TGGT1_205710, lysine-tRNA ligase, Toxoplasma gondii [A0A125YM18]

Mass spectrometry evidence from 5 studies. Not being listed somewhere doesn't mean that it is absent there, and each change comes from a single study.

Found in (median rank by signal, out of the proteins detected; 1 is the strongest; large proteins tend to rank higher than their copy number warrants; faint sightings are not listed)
• tachyzoites — rank 180 of 4400 (3 studies, 74 to 260)
• cultured cells — rank 220 of 2600 (1 study)

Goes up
• cultured human cells | Toxoplasma gondii infection vs uninfected | quantified only in infected (n=6)